## Protein TRI1 (TRI1) in Saccharomyces cerevisiae

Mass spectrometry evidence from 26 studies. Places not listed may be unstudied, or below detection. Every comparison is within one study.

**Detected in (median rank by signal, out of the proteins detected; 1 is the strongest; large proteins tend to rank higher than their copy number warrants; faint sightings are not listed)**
- colonies: no. 1500 of 2500 (1 study)
- cultured cells: no. 2300 of 4000 (19 studies, middle half 2000 to 2500)

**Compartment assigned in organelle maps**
- nucleus: yeast cells

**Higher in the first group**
- oleate vs glucose as carbon source [whole cells of Saccharomyces cerevisiae strain BY4741]: 2.4× (n=4)

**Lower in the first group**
- nitrogen limitation (C/N 30) vs carbon limitation [Saccharomyces cerevisiae chemostat cultures at dilution rate 0.2 per hour]: 1.3× (n=2)
- nitrogen limitation (C/N 50) vs carbon limitation [Saccharomyces cerevisiae chemostat cultures at dilution rate 0.2 per hour]: 1.5× (n=2)

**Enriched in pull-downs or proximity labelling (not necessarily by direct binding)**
- telomeric DNA bait vs control DNA bait pull-down [pull-downs with DNA baits from soluble protein extracts of wild-type Saccharomyces cerevisiae cells]: 5.6× (n=4)
- telomeric DNA bait vs control DNA bait pull-down, both with RNase H and RNase A [pull-downs with DNA baits from soluble protein extracts of telomerase-negative (tlc1) Saccharomyces cerevisiae cells at senescence, incubated with RNase H and RNase A]: 13× (n=3)
- Sgo1-FLAG pull-down vs untagged control [anti-FLAG pull-downs of Sgo1-6His-3FLAG from benomyl-arrested Saccharomyces cerevisiae cells vs anti-FLAG pull-downs of untagged Sgo1 from benomyl-arrested Saccharomyces cerevisiae cells]: 2.1× (n=5)

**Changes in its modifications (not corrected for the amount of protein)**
- S113 phosphorylation (Q05024): 8 days of starvation vs exponential growth, both untreated [Saccharomyces cerevisiae cells grown in SD medium]: 4.2× higher (n=3)
- S113 phosphorylation (Q05024): starvation vs exponential growth [Saccharomyces cerevisiae BY4741 cells]: 7.1× higher (n=2)
- S225 phosphorylation (Q05024): 8 days of starvation vs exponential growth, both untreated [Saccharomyces cerevisiae cells grown in SD medium]: 2.7× lower (n=3)
- S225 phosphorylation (Q05024): starvation vs exponential growth [Saccharomyces cerevisiae BY4741 cells]: 2.2× lower (n=2)
- T209 phosphorylation (Q05024): starvation vs exponential growth [Saccharomyces cerevisiae BY4741 cells]: 6.7× higher (n=2)